Lysophospholipids, ether-linked phosphatidylcholines and hexosylceramides in normal human esophageal biopsies

Biopsies of healthy squamous esophageal lining were collected at endoscopy or surgery and stored in RNAlater. A targeted LC-MS method measured lysophosphatidylcholines (LPC), lysophosphatidylethanolamines (LPE), ether-linked phosphatidylcholines (alkyl or plasmalogen forms, which this method cannot tell apart) and hexosylceramides.

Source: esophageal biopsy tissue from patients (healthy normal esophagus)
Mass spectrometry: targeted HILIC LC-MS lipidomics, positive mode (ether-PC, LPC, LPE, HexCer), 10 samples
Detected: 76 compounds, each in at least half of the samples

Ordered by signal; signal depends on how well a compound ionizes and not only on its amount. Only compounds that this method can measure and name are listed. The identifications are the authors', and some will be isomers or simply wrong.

LPC 16:0
LPC 18:1
LPC 18:0
PC O-32:0
LPC 18:2
PC O-34:2 or PC P-34:1
LPC 16:1
PC O-34:1 or PC P-34:0
PC O-34:0
PC O-36:5 or PC P-36:4
PC O-36:1 or PC P-36:0
PC O-36:2 or PC P-36:1
PC O-34:3 or PC P-34:2
PC O-36:4 or PC P-36:3
PC O-32:1 or PC P-32:0
PC O-38:5 or PC P-38:4
PC O-36:3 or PC P-36:2
PC O-38:6 or PC P-38:5
LPC 14:0
LPC 20:1
LPC 20:3
LPC 20:4
PC O-38:4 or PC P-38:3
PC O-36:6 or PC P-36:5
LPE 18:0
LPE 16:0
PC O-32:2 or PC P-32:1
PC O-36:0
LPC 22:6
LPC 20:2
PC O-40:0
LPE 18:1
PC O-38:0
PC O-40:1 or PC P-40:0
PC O-40:7 or PC P-40:6
LPC 22:5
LPC 20:0
PC O-40:6 or PC P-40:5
LPC 26:0
PC O-38:3 or PC P-38:2
PC O-38:2 or PC P-38:1
LPC 24:0
PC O-38:1 or PC P-38:0
PC O-40:5 or PC P-40:4
LPE 18:2
LPC 22:4
LPC 26:1
HexCer 18:1;O2/24:1
LPC 20:5
PC O-34:4 or PC P-34:3
PC O-40:4 or PC P-40:3
LPC 22:0
LPE 22:6
LPE 20:4
LPE 22:0
PC O-40:2 or PC P-40:1
LPC 22:1
LPC 24:1
PC O-40:3 or PC P-40:2
LPC 22:3
LPE 16:1
LPE 20:3
LPE 22:5
LPC 22:2
LPE 20:0
HexCer 18:1;O2/18:1
HexCer 18:1;O2/16:0
LPE 22:4
LPE 24:0
PC O-38:7 or PC P-38:6
LPE 20:1
LPE 20:5
LPE 14:0
LPE 24:1
HexCer 18:1;O2/14:0
LPE 22:1

Lysophosphatidylcholines with 16:0, 18:1 and 18:0 chains give the strongest signals, followed by ether-linked PC species such as PC O-32:0. Lysophosphatidylethanolamines and hexosylceramides give much weaker signals, though response differs between classes.